Gm7298 (Predicted gene 7298) in Mus musculus

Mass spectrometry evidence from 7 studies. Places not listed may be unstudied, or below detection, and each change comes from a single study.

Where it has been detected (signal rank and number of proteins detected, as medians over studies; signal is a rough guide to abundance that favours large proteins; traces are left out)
  blood plasma (Mus musculus with Candida albicans); no. 160 of 450 (1 study)
  tendon; no. 690 of 2300 (1 study)
  cortical astrocytes; no. 3100 of 6500 (1 study)
  striatum; no. 3500 of 7800 (1 study)
  N9 microglia; no. 3900 of 6300 (1 study)
  lung; no. 5000 of 9700 (1 study)
  NSC-34 cells; no. 4200 of 6300 (1 study)
  Th2 cells; no. 4900 of 7100 (1 study)

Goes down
  Candida albicans infection vs naive, in wild-type mice — blood plasma of C57BL/6J wild-type mice — 1.8x (n=6)
  yeast infection (72 h) vs naive, in wild-type mice — blood plasma of 8-week-old C57BL/6J wild-type mice — 1.8x (n=6)